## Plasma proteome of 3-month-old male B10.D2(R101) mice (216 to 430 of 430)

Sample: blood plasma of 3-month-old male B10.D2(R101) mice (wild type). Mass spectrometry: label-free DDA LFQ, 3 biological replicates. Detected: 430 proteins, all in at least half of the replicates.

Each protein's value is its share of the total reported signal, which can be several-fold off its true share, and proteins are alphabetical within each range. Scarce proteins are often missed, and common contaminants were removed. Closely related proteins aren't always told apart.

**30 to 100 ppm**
A0A0M3SU23 (B2 18-5 monoclonal anti-human butyrylcholinesterase (BChE) heavy chain variable region); Ace [P09470]; Apcs [P12246]; Btd [Q8CIF4]; Ces2e [Q8BK48]; Gapdh [P16858]; Gm5938 [A2AEN9]; Gp1ba [O35930]; Gsto1 [O09131]; Habp2 [Q8K0D2]; Ighv1-22 [A0A075B5U7]; Ighv4-1 [A0A075B5R5]; Ighv5-12 [A0A075B5Q4]; Ighv8-8 [A0A0A6YXQ0]; Ighv9-3 [A0A0B4J1J5]; Igkv6-17 [A0A140T8Q3]; Igkv6-32 [A0A140T8N9]; Igkv8-27 [A0A075B5N4]; Mst1 [P26928].
Mup3 [P04939]; Mup8 [A2AKN8]; P01634 (Ig kappa chain V-V region MOPC 21); P03977 (Ig kappa chain V-III region 50S10.1); Pkm [P52480]; Pla2g7 [Q60963]; Ppic [P30412]; Pros1 [Q08761]; Psap [Q3UAS4]; Scg2 [Q03517]; Scgb2b2 [Q6UGQ3]; Scgb2b20 [Q9JI02]; Serpina7 [P61939]; Tfrc [Q62351]; Thbs4 [Q9Z1T2]; X5J4Q3 (IgM heavy chain VDJ region).

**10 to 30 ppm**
A0A0D5ZY64 (IgE L chain kappa); A2m [Q6GQT1]; Actg1 [Q9QZ83]; Albfm1 [F8VQ07]; Aldh3a1 [P47739]; Aldoa [P05064]; Apof [Q91V80]; Arhgef11 [D6RGQ8]; Bpifa2 [P07743]; Ccl8 [Q9Z121]; Cd44 [Q3TLT9]; Cfhr1 [Q61406]; Ckm [P07310]; Clec11a [O88200]; Clec3b [P43025].
Cst3 [P21460]; Cst6 [Q9D1B1]; Dbi [P31786]; F7 [P70375]; F9 [P16294]; Fabp5 [Q05816]; Fasn [P19096]; Flt4 [P35917]; Gm1553 [Q66VB7]; H2-D1 [P01899]; H2-Q4 [Q8HWB2]; Hydin [Q80W93]; Igfbp3 [P47878]; Igfbp4 [P47879]; IGHE [P06336].
Ighg/Ighg2a [P01863]; Ighv1-12 [A0A075B5U0]; Ighv1-20 [A0A0A6YX66]; Ighv1-42 [A0A075B5V6]; Ighv1-81 [A0A075B5Y4]; Ighv10-3 [A0A075B5T6]; Ighv14-4 [A0A075B5S3]; Ighv2-2 [X5J4K1]; Ighv2-3 [K7U630]; Ighv2-5 [A0A075B5Q3]; Ighv9-1 [A0A075B5S1]; Ighv9-2 [A0A0B4J1J4]; IGHVDJ [P01750]; Igkv2-137 [P01630]; Igkv3-1 [A0A075B5P1].
Igkv3-10 [P01662]; Igkv4-63 [A0A075B5M1]; Igkv8-19 [A0A140T8M4]; Igkv8-24 [A0A140T8P5]; Igkv8-28 [A0A075B5N3]; Igkv8-30 [Q52L64]; IgVH [I0ITL1]; Krtdap [Q3V2T4]; Lbp [Q61805]; LOC100046793 [A0A5E3]; Lyz2 [P08905]; Man1a1 [P45700]; Man2b1 [O09159]; Mb [P04247]; Mcpt1 [P11034].
Obp1b [A2AEP0]; Orm2 [P07361]; Pcbp1 [P60335]; Ppia [P17742]; Prdx2 [Q61171]; Psma5 [Q9Z2U1]; Psma7 [Q9Z2U0]; Pvalb [P32848]; Scgb1b2 [O35176]; Sell [P18337]; Sod3 [O09164]; Spp2 [Q8K1I3]; Tgfbi [P82198]; Tkt [P40142]; Tmsb4x [P20065].
Vcam1 [P29533]; Vwf [Q8CIZ8]; X5J4N6 (IgM heavy chain VDJ region).

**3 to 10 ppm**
Afp [P02772]; Amy2a5 [P00688]; Blmh [Q8R016]; Blvrb [Q923D2]; Ca1 [P13634]; Cdh1 [P09803]; Cela1 [Q91X79]; Cela2a [P05208]; Colec11 [Q3SXB8]; Ctsa [P16675]; Ctse [P70269]; Ctss [O70370]; Ctsz [Q9WUU7]; Cycs [P62897]; Dpep2 [Q8C255]; Eef1a1/Eef1a2 [P10126].
Eno1 [P17182]; Enpp2 [Q9R1E6]; env [P10404]; F11 [Q91Y47]; Fap [P97321]; Gp5 [O08742]; Grn [Q544Y8]; Hspa5 [P20029]; Ifnar2 [O35664]; Ighv1-11 [A0A0A6YWI9]; Ighv1-19 [A0A0A6YWX0]; Ighv1-53 [Q924Q1]; Ighv1-61 [P01749]; Ighv2-9 [A0A075B5Q5]; Ighv5-15 [A0A0A6YWC7]; Ighv7-4 [A0A0A6YXL5].
Ighv9-4 [A0A075B5S9]; Igkv12-89 [A0A0G2JGW8]; Igkv2-112 [P01628]; Iglv3 [A0A0B4J1K5]; Lamb2 [Q61292]; LC [A0A0B6VQ20]; Lcp1 [Q61233]; Ldha [P06151]; Lipc [P27656]; Mdh1 [P14152]; Me1 [P06801]; Mmp2 [P33434]; Napsa [O09043]; Npepps [Q11011]; Olfm1 [O88998]; P01671 (Ig kappa chain V-III region PC 7175).
Pcyox1 [Q9CQF9]; Pfn1 [P62962]; Pigr [O70570]; Psma1 [Q9R1P4]; Psma2 [P49722]; Psma6 [Q9QUM9]; Psmb1 [O09061]; Psmb2 [Q9R1P3]; Psmb3 [Q9R1P1]; Psmb4 [P99026]; Saa2 [Q8R3T4]; Scgb1a1 [Q06318]; Scgb2b24 [Q7M747]; Serpina3c [P29621]; Sfn [O70456]; Sparcl1 [P70663].
Tfpi [Q8CI80]; Tnc [Q80YX1]; Tuba1b [P05213]; Tubb4b/Tubb4a [P68372]; Vars1 [Q9Z1Q9]; Vcl [Q64727]; Ywhaz [P63101].

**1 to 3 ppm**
Actr3 [Q99JY9]; Adgre5 [Q9Z0M6]; Ak1 [Q9R0Y5]; Anxa2 [P07356]; Ctrb1 [Q9CR35]; Fbln5 [Q9WVH9]; Gpi [P06745]; Ighv1-5 [A0A075B5T5]; Ighv5-9 [A0A075B5Q2]; Ighv8-13 [A0A075B5Y0]; Iglc3 [P01845]; Il18bp [Q9Z0M9]; Lap3 [Q9CPY7]; Loxl1 [P97873]; Pgk1 [P09411]; Prdx6 [O08709]; Psma4 [Q9R1P0]; S100a9 [P31725]; Stfa1/Stfa3 [P35175]; Tpi1 [P17751]; Treml1 [Q8K558]; Xdh [Q00519].

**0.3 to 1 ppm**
Anpep [P97449]; Cd93 [O89103]; Ces2a [Q8QZR3]; Gda [Q9R111]; Leg1 [Q8C6C9]; P4hb [Q3URP6]; Pdgfra [P26618]; Vasn [Q9CZT5].

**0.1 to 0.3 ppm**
Ywhag [P61982].